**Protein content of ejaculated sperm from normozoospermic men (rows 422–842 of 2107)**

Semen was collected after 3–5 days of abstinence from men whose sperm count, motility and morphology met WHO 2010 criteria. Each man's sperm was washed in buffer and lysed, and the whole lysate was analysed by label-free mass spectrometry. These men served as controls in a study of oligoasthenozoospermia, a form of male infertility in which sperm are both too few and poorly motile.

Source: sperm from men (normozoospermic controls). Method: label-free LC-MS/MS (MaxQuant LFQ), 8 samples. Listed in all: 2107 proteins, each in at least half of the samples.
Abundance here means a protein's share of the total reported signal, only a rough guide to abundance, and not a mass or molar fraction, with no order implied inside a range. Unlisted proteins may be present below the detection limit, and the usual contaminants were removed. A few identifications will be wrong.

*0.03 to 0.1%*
gene name	protein name
AARS1	Alanine--tRNA ligase, cytoplasmic
ABCB6	ATP-binding cassette sub-family B member 6
ABHD10	Palmitoyl-protein thioesterase ABHD10, mitochondrial
ACADVL	Very long-chain specific acyl-CoA dehydrogenase, mitochondrial
ACOT13	Acyl-coenzyme A thioesterase 13
ACP1	Low molecular weight phosphotyrosine protein phosphatase
ACRV1	Acrosomal protein SP-10
ACSL6	Long-chain-fatty-acid--CoA ligase 6
ACTL7A	Actin-like protein 7A
ACTL9	Actin-like protein 9
ACTN4	Alpha-actinin-4
AK1	Adenylate kinase isoenzyme 1
AKR1B1	Aldo-keto reductase family 1 member B1
AKR7A2	Aflatoxin B1 aldehyde reductase member 2
ALDH1A3	Retinaldehyde dehydrogenase 3
ALDH7A1	Alpha-aminoadipic semialdehyde dehydrogenase
ALOX15B	Polyunsaturated fatty acid lipoxygenase ALOX15B
ANXA4	Annexin A4
APEH	Acylamino-acid-releasing enzyme
APOA2	Apolipoprotein A-II
APRT	Adenine phosphoribosyltransferase
ARRDC5	Arrestin domain-containing protein 5
ATP1A1	Sodium/potassium-transporting ATPase subunit alpha-1
ATP5F1C	ATP synthase F(1) complex subunit gamma, mitochondrial
ATP5PB	ATP synthase peripheral stalk subunit b, mitochondrial
BAG5	BAG family molecular chaperone regulator 5
BANF1	Barrier-to-autointegration factor
BSG	Basigin
CA2	Carbonic anhydrase 2
CALR	Calreticulin
CD177	CD177 antigen
CD55	Complement decay-accelerating factor
CFAP52	Cilia- and flagella-associated protein 52
CFAP77	Cilia- and flagella-associated protein 77
CISD1	CDGSH iron-sulfur domain-containing protein 1
CNP	2',3'-cyclic-nucleotide 3'-phosphodiesterase
COPA	Coatomer subunit alpha
COPS4	COP9 signalosome complex subunit 4
COX6C	Cytochrome c oxidase subunit 6C
COX7A2	Cytochrome c oxidase subunit 7A2, mitochondrial
COX7C	Cytochrome c oxidase subunit 7C, mitochondrial
CRAT	Carnitine O-acetyltransferase
CSE1L	Exportin-2
CSNK2B	Casein kinase II subunit beta
CTSB	Cathepsin B
CTSD	Cathepsin D
CYB5R3	NADH-cytochrome b5 reductase 3
DAD1	Dolichyl-diphosphooligosaccharide--protein glycosyltransferase subunit DAD1
DARS1	Aspartate--tRNA ligase, cytoplasmic
DDOST	Dolichyl-diphosphooligosaccharide--protein glycosyltransferase 48 kDa subunit
DNAJB1	DnaJ homolog subfamily B member 1
DNALI1	Axonemal dynein light intermediate polypeptide 1
ECH1	Delta(3,5)-Delta(2,4)-dienoyl-CoA isomerase, mitochondrial
ECHS1	Enoyl-CoA hydratase, mitochondrial
EDIL3	EGF-like repeat and discoidin I-like domain-containing protein 3
EEF1D	Elongation factor 1-delta
EIF3L	Eukaryotic translation initiation factor 3 subunit L
EIF5A/EIF5AL1	Eukaryotic translation initiation factor 5A-1
ELOB	Elongin-B
ELOC	Elongin-C
ELSPBP1	Epididymal sperm-binding protein 1
EPHX2	Bifunctional epoxide hydrolase 2
ERP44	Endoplasmic reticulum resident protein 44
ESD	S-formylglutathione hydrolase
ESPN	Espin
FKBP4	Peptidyl-prolyl cis-trans isomerase FKBP4
FLNB	Filamin-B
FMR1NB	FMR1 neighbor protein
FUNDC2	FUN14 domain-containing protein 2
GAA	Lysosomal alpha-glucosidase
GANAB	Neutral alpha-glucosidase AB
GAS6	Growth arrest-specific protein 6
GLO1	Lactoylglutathione lyase
GLOD4	Glyoxalase domain-containing protein 4
GLRX3	Glutaredoxin-3
GMPPA	Mannose-1-phosphate guanylyltransferase regulatory subunit alpha
GNAI2	Guanine nucleotide-binding protein G(i) subunit alpha-2
GNAS	Guanine nucleotide-binding protein G(s) subunit alpha isoforms XLas
GNB2	Guanine nucleotide-binding protein G(I)/G(S)/G(T) subunit beta-2
HDDC2	5'-deoxynucleotidase HDDC2
HINT1	Adenosine 5'-monophosphoramidase HINT1
HINT3	Adenosine 5'-monophosphoramidase HINT3
HSD17B10	3-hydroxyacyl-CoA dehydrogenase type-2
HSPA9	Stress-70 protein, mitochondrial
IGHG1	Immunoglobulin heavy constant gamma 1
IGHG2	Immunoglobulin heavy constant gamma 2
IGKC	Immunoglobulin kappa constant
IQGAP1	Ras GTPase-activating-like protein IQGAP1
IQGAP2	Ras GTPase-activating-like protein IQGAP2
KIF5B	Kinesin-1 heavy chain
KLHL10	Kelch-like protein 10
KPNB1	Importin subunit beta-1
LDHB	L-lactate dehydrogenase B chain
LOC122455342	Uncharacterized protein
LPL	Lipoprotein lipase
LRRC37A2	Leucine rich repeat containing 37 member A2
LRRC37B	Leucine-rich repeat-containing protein 37B
LYPLA1	Acyl-protein thioesterase 1
MAL2	Protein MAL2
MAN2C1	Alpha-mannosidase 2C1
MARS1	Methionine--tRNA ligase, cytoplasmic
MFGE8	Lactadherin
MGAM	Maltase-glucoamylase
MYG1	MYG1 exonuclease
MYH9	Myosin-9
NAGK	N-acetyl-D-glucosamine kinase
NAMPT	Nicotinamide phosphoribosyltransferase
NDRG1	Protein NDRG1
NGLY1	Peptide-N(4)-(N-acetyl-beta-glucosaminyl)asparagine amidase
NIBAN1	Protein Niban 1
NIT1	Deaminated glutathione amidase
NME7	Nucleoside diphosphate kinase homolog 7
NPEPPS	Puromycin-sensitive aminopeptidase
NT5C1B	Cytosolic 5'-nucleotidase 1B
OTUB1	Ubiquitin thioesterase OTUB1
P4HB	Protein disulfide-isomerase
PACRG	Parkin coregulated gene protein
PAICS	Bifunctional phosphoribosylaminoimidazole carboxylase/phosphoribosylaminoimidazole succinocarboxamide synthetase
PCBP2	Poly(rC)-binding protein 2
PDHA2	Pyruvate dehydrogenase E1 component subunit alpha, testis-specific form, mitochondrial
PDHX	Pyruvate dehydrogenase protein X component, mitochondrial
PDIA4	Protein disulfide-isomerase A4
PFKL	ATP-dependent 6-phosphofructokinase, liver type
PGLS	6-phosphogluconolactonase
PGP	Glycerol-3-phosphate phosphatase
PHB2	Prohibitin-2
PLPP1	Phospholipid phosphatase 1
PLS3	Plastin-3
PMFBP1	Polyamine-modulated factor 1-binding protein 1
PPP1R7	Protein phosphatase 1 regulatory subunit 7
PRMT5	Protein arginine N-methyltransferase 5
PSMB3	Proteasome subunit beta type-3
PSMB7	Proteasome subunit beta type-7
PSMC2	26S proteasome regulatory subunit 7
PSMC3	26S proteasome regulatory subunit 6A
PSMC5	26S proteasome regulatory subunit 8
PSMC6	26S proteasome regulatory subunit 10B
PSMD1	26S proteasome non-ATPase regulatory subunit 1
PSMD11	26S proteasome non-ATPase regulatory subunit 11
PSMD13	26S proteasome non-ATPase regulatory subunit 13
PSMD8	26S proteasome non-ATPase regulatory subunit 8
QSOX1	Sulfhydryl oxidase 1
RAB18	Ras-related protein Rab-18
RAB2B	Ras-related protein Rab-2B
RAB3A	Ras-related protein Rab-3A
RAB5A	Ras-related protein Rab-5A
RAB5C	Ras-related protein Rab-5C
RABGGTA	Geranylgeranyl transferase type-2 subunit alpha
RACK1	Small ribosomal subunit protein RACK1
RALB	Ras-related protein Ral-B
RARS1	Arginine--tRNA ligase, cytoplasmic
RNASE4	Ribonuclease 4
RNPEP	Aminopeptidase B
RPL13	Large ribosomal subunit protein eL13
RPL13A	Large ribosomal subunit protein uL13
RPL15	Large ribosomal subunit protein eL15
RPL22	Large ribosomal subunit protein eL22
RPL23	Large ribosomal subunit protein uL14
RPL9	Large ribosomal subunit protein uL6
RPLP2	Large ribosomal subunit protein P2
RPS16	Small ribosomal subunit protein uS9
RPS20	Small ribosomal subunit protein uS10
RPS3	Small ribosomal subunit protein uS3
S100A11	Protein S100-A11
S100A8	Protein S100-A8
SAXO1	Stabilizer of axonemal microtubules 1
SDHB	Succinate dehydrogenase [ubiquinone] iron-sulfur subunit, mitochondrial
SERPINA3	Alpha-1-antichymotrypsin
SLC25A5	ADP/ATP translocase 2
SPA17	Sperm surface protein Sp17
SPAM1	Hyaluronidase PH-20
SPATA18	Mitochondria-eating protein
SPATA31F1	Protein SPATA31F1
SPATA31F3	SPATA31 subfamily F member 3
SPATA31H1	SPATA31 subfamily H member 1
SPEM3	Uncharacterized protein SPEM3
SPRYD7	SPRY domain-containing protein 7
STIP1	Stress-induced-phosphoprotein 1
STOM	Stomatin
SYNJ2BP	Synaptojanin-2-binding protein
SYT7	Synaptotagmin-7
TEKTL1	Tektin-like protein 1
TMCO2	Transmembrane and coiled-coil domain-containing protein 2
TMED10	Transmembrane emp24 domain-containing protein 10
TMED9	Transmembrane emp24 domain-containing protein 9
TMX4	Thioredoxin-related transmembrane protein 4
TPP2	Tripeptidyl-peptidase 2
TSBP1	Testis expressed basic protein 1
TUBB	Tubulin beta chain
TUBB2A	Tubulin beta-2A chain
TXNDC17	Thioredoxin domain-containing protein 17
TXNL1	Thioredoxin-like protein 1
UBA6	Ubiquitin-like modifier-activating enzyme 6
UBE2N/UBE2NL	Ubiquitin-conjugating enzyme E2 N
UQCRB	Cytochrome b-c1 complex subunit 7
UQCRFS1/UQCRFS1P1	Cytochrome b-c1 complex subunit Rieske, mitochondrial
USP5	Ubiquitin carboxyl-terminal hydrolase 5
VPS13A	Intermembrane lipid transfer protein VPS13A
VPS35	Vacuolar protein sorting-associated protein 35
YWHAB	14-3-3 protein beta/alpha
YWHAG	14-3-3 protein gamma

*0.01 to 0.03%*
gene	description
AAAS	Aladin
ABHD14B	Putative protein-lysine deacylase ABHD14B
ACAT2	Acetyl-CoA acetyltransferase, cytosolic
ACO1	Cytoplasmic aconitate hydratase
ACSL3	Fatty acid CoA ligase Acsl3
ACTR3	Actin-related protein 3
ADAM32	Disintegrin and metalloproteinase domain-containing protein 32
ADGRG2	Adhesion G-protein coupled receptor G2
ADRM1	Proteasomal ubiquitin receptor ADRM1
AGRN	Agrin
AIMP2	Aminoacyl tRNA synthase complex-interacting multifunctional protein 2
ANXA6	Annexin A6
AP1B1	AP-1 complex subunit beta-1
AP1G1	AP-1 complex subunit gamma-1
AP2A1	AP-2 complex subunit alpha-1
AP2A2	AP-2 complex subunit alpha-2
APPL2	DCC-interacting protein 13-beta
ARF6	ADP-ribosylation factor 6
ARL8A	ADP-ribosylation factor-like protein 8A
ARPC4	Actin-related protein 2/3 complex subunit 4
ATP5PD	ATP synthase peripheral stalk subunit d, mitochondrial
ATP6V0D1	V-type proton ATPase subunit d 1
ATP6V1A	V-type proton ATPase catalytic subunit A
ATP6V1B2	V-type proton ATPase subunit B, brain isoform
ATP6V1G1	V-type proton ATPase subunit G 1
ATP8A1	Phospholipid-transporting ATPase IA
BPNT1	3'(2'),5'-bisphosphate nucleotidase 1
C11orf54	Ester hydrolase C11orf54
C2orf88	Small membrane A-kinase anchor protein
CANX	Calnexin
CAPNS1	Calpain small subunit 1
CAPZA1	F-actin-capping protein subunit alpha-1
CCDC136	Coiled-coil domain-containing protein 136
CDC37	Hsp90 co-chaperone Cdc37
CDRT15	CMT1A duplicated region transcript 15 protein
CFAP161	Cilia- and flagella-associated protein 161
CLMN	Calmin
CMAS	N-acylneuraminate cytidylyltransferase
COPB2	Coatomer subunit beta'
COPG1	Coatomer subunit gamma-1
CORO1B	Coronin-1B
CPM	Carboxypeptidase M
CPT2	Carnitine O-palmitoyltransferase 2, mitochondrial
CPZ	Carboxypeptidase Z
CRYAB	Alpha-crystallin B chain
CRYM	Ketimine reductase mu-crystallin
CYB561	Transmembrane ascorbate-dependent reductase CYB561
DCTN1	Dynactin subunit 1
DDAH1	N(G),N(G)-dimethylarginine dimethylaminohydrolase 1
DDT/DDTL	D-dopachrome decarboxylase
DEFB129	Beta-defensin 129
DIABLO	Diablo IAP-binding mitochondrial protein
DNAI2	Dynein axonemal intermediate chain 2
DNAJA2	DnaJ homolog subfamily A member 2
DNM2	Dynamin-2
DOP1B	Protein DOP1B
DPEP3	Dipeptidase 3
DYNLT1	Dynein light chain Tctex-type 1
ECPAS	Proteasome adapter and scaffold protein ECM29
EEF1E1	Eukaryotic translation elongation factor 1 epsilon-1
EFCAB6	EF-hand calcium-binding domain-containing protein 6
EIF2S3/EIF2S3B	Eukaryotic translation initiation factor 2 subunit 3
EIF3E	Eukaryotic translation initiation factor 3 subunit E
EIF3F	Eukaryotic translation initiation factor 3 subunit F
EIF6	Eukaryotic translation initiation factor 6
EPRS1	Bifunctional glutamate/proline--tRNA ligase
ERGIC1	Endoplasmic reticulum-Golgi intermediate compartment protein 1
ERP29	Endoplasmic reticulum resident protein 29
FABP5	Fatty acid-binding protein 5
FAM186B	Protein FAM186B
FARSB	Phenylalanine--tRNA ligase beta subunit
FBP1	Fructose-1,6-bisphosphatase 1
FLOT1	Flotillin-1
G6PD	Glucose-6-phosphate 1-dehydrogenase
GALK1	Galactokinase
GARS1	Glycine--tRNA ligase
GATD3	Glutamine amidotransferase-like class 1 domain-containing protein 3, mitochondrial
GDE1	Glycerophosphodiester phosphodiesterase 1
GGT1/GGT3P	Glutathione hydrolase 1 proenzyme
GHITM	Growth hormone-inducible transmembrane protein
GLB1L	Beta-galactosidase-1-like protein
GLIPR2	Golgi-associated plant pathogenesis-related protein 1
GLUD1	Glutamate dehydrogenase 1, mitochondrial
GMPPB	Mannose-1-phosphate guanylyltransferase catalytic subunit beta
GNAI3	Guanine nucleotide-binding protein G(i) subunit alpha-3
GOT2	Aspartate aminotransferase, mitochondrial
GSS	Glutathione synthetase
GSTO1	Glutathione S-transferase omega-1
GSTZ1	Maleylacetoacetate isomerase
H1-6	Histone H1t
HBA1	Hemoglobin subunit alpha
HEBP2	Heme-binding protein 2
HSPE1	10 kDa heat shock protein, mitochondrial
HYDIN	Hydrocephalus-inducing protein homolog
IARS2	Isoleucine--tRNA ligase, mitochondrial
IDH3A	Isocitrate dehydrogenase [NAD] subunit alpha, mitochondrial
IDH3B	Isocitrate dehydrogenase [NAD] subunit beta, mitochondrial
IL4I1	L-amino-acid oxidase
IMMT	MICOS complex subunit MIC60
IMPDH2	Inosine-5'-monophosphate dehydrogenase 2
IVD	Isovaleryl-CoA dehydrogenase, mitochondrial
IZUMO2	Izumo sperm-egg fusion protein 2
KARS1	Lysine--tRNA ligase
KPNA2	Importin subunit alpha-1
KPNA6	Importin subunit alpha-7
LAMA5	Laminin subunit alpha-5
LANCL1	Glutathione S-transferase LANCL1
LMAN1	Protein ERGIC-53
LRRCC1	Leucine-rich repeat and coiled-coil domain-containing protein 1
LTA4H	Leukotriene A-4 hydrolase
LYPLAL1	Lysophospholipase-like protein 1
MAT2A	S-adenosylmethionine synthase isoform type-2
ME2	NAD-dependent malic enzyme, mitochondrial
MPI	Mannose-6-phosphate isomerase
MTPN	Myotrophin
MYO1C	Unconventional myosin-Ic
MYO6	Unconventional myosin-VI
NADSYN1	Glutamine-dependent NAD(+) synthetase
NAPA	Alpha-soluble NSF attachment protein
NDC1	Nucleoporin NDC1
NDUFS1	NADH-ubiquinone oxidoreductase 75 kDa subunit, mitochondrial
NHERF1	Na(+)/H(+) exchange regulatory cofactor NHE-RF1
NME5	Nucleoside diphosphate kinase homolog 5
NPNT	Nephronectin
NUDC	Nuclear migration protein nudC
NUP188	Nucleoporin NUP188
NUP205	Nuclear pore complex protein Nup205
NUP210	Nuclear pore membrane glycoprotein 210
NUP54	Nucleoporin p54
NUTF2	Nuclear transport factor 2
ODAD2	Outer dynein arm-docking complex subunit 2
OPLAH	5-oxoprolinase
PA2G4	Proliferation-associated protein 2G4
PAFAH1B3	Platelet-activating factor acetylhydrolase IB subunit alpha1
PATE4	Prostate and testis expressed protein 4
PCMT1	Protein-L-isoaspartate(D-aspartate) O-methyltransferase
PDIA6	Protein disulfide-isomerase A6
PEBP4	Phosphatidylethanolamine-binding protein 4
PEX11G	Peroxisomal membrane protein 11C
PFKM	ATP-dependent 6-phosphofructokinase, muscle type
PGLYRP2	N-acetylmuramoyl-L-alanine amidase
PGM3	Phosphoacetylglucosamine mutase
PITRM1	Presequence protease, mitochondrial
PNP	Purine nucleoside phosphorylase
PPEF1	Serine/threonine-protein phosphatase with EF-hands 1
PPP3CC	Serine/threonine-protein phosphatase 2B catalytic subunit gamma isoform
PRKCSH	Glucosidase 2 subunit beta
PRSS8	Prostasin
PSCA	Prostate stem cell antigen
PSMA2	Proteasome subunit alpha type-2
PSMC4	26S proteasome regulatory subunit 6B
PSMD12	26S proteasome non-ATPase regulatory subunit 12
PSMD5	26S proteasome non-ATPase regulatory subunit 5
PSMD6	26S proteasome non-ATPase regulatory subunit 6
PSMD7	26S proteasome non-ATPase regulatory subunit 7
PSME2	Proteasome activator complex subunit 2
PSMG1	Proteasome assembly chaperone 1
PTGES3	Prostaglandin E synthase 3
PTGR2	Prostaglandin reductase 2
PTPA	Serine/threonine-protein phosphatase 2A activator
PTPMT1	Phosphatidylglycerophosphatase and protein-tyrosine phosphatase 1
QDPR	Dihydropteridine reductase
RAB10	Ras-related protein Rab-10
RAB8A	Ras-related protein Rab-8A
RAD23B	UV excision repair protein RAD23 homolog B
RAE1	mRNA export factor RAE1
RDH11	Retinol dehydrogenase 11
REEP6	Receptor expression-enhancing protein 6
RER1	Protein RER1
RPL12	Large ribosomal subunit protein uL11
RPL18A	Large ribosomal subunit protein eL20
RPL27A	Large ribosomal subunit protein uL15
RPL37A	Large ribosomal subunit protein eL43
RPL6	Large ribosomal subunit protein eL6
RPLP1	Large ribosomal subunit protein P1
RPS11	Small ribosomal subunit protein uS17
RPS14	Small ribosomal subunit protein uS11
RPS18	Small ribosomal subunit protein uS13
RPS25	Small ribosomal subunit protein eS25
RPS3A	Small ribosomal subunit protein eS1
RPS4X	Small ribosomal subunit protein eS4, X isoform
RPS9	Small ribosomal subunit protein uS4
SEC22B	Vesicle-trafficking protein SEC22b
SKIC2	Superkiller complex protein 2
SLC25A10	Mitochondrial dicarboxylate carrier
SLC25A19	Mitochondrial thiamine pyrophosphate carrier
SLC25A6	ADP/ATP translocase 3
SMCP	Sperm mitochondrial-associated cysteine-rich protein
SMOC1	SPARC-related modular calcium-binding protein 1
SND1	Staphylococcal nuclease domain-containing protein 1
SOD2	Superoxide dismutase [Mn], mitochondrial
SPATA6	Spermatogenesis-associated protein 6
SPCS3	Signal peptidase complex subunit 3
SPEM2	Uncharacterized protein SPEM2
SPINT1	Kunitz-type protease inhibitor 1
STOML2	Stomatin-like protein 2, mitochondrial
SUCLG1	Succinate--CoA ligase [ADP/GDP-forming] subunit alpha, mitochondrial
SYNGR4	Synaptogyrin-4
TGM2	Protein-glutamine gamma-glutamyltransferase 2
TICAM2/TMED7	TIR domain-containing adapter molecule 2
TKT	Transketolase
TOMM34	Mitochondrial import receptor subunit TOM34
TRIM42	Tripartite motif-containing protein 42
TSPAN16	Tetraspanin-16
TSPAN6	Tetraspanin-6
TSPAN8	Tetraspanin-8
TSSK2	Testis-specific serine/threonine-protein kinase 2
TSTD1	Thiosulfate:glutathione sulfurtransferase
TTLL12	Tubulin--tyrosine ligase-like protein 12
UCHL3	Ubiquitin carboxyl-terminal hydrolase isozyme L3
UGDH	UDP-glucose 6-dehydrogenase
UQCR10	Cytochrome b-c1 complex subunit 9
USP14	Ubiquitin carboxyl-terminal hydrolase 14
USP7	Ubiquitin carboxyl-terminal hydrolase 7
VAMP8	Vesicle-associated membrane protein 8
VAPA	Vesicle-associated membrane protein-associated protein A
VTA1	Vacuolar protein sorting-associated protein VTA1 homolog
WFDC8	WAP four-disulfide core domain protein 8
XPNPEP1	Xaa-Pro aminopeptidase 1
ZPBP2	Zona pellucida-binding protein 2